ilvB Acetolactate synthase, Mycolicibacterium smegmatis [MSMEG_2372]

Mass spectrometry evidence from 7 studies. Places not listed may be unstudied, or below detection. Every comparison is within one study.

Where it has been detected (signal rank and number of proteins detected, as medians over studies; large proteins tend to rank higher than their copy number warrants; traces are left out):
  cultured cells	rank 330 of 3200 (6 studies, 240 to 380)

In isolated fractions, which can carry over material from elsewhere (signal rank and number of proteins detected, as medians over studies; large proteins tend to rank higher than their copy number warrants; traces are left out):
  cultured cells, soluble fraction	rank 110 of 1600 (1 study)
  cultured cells, ribosomes	rank 660 of 3100 (1 study)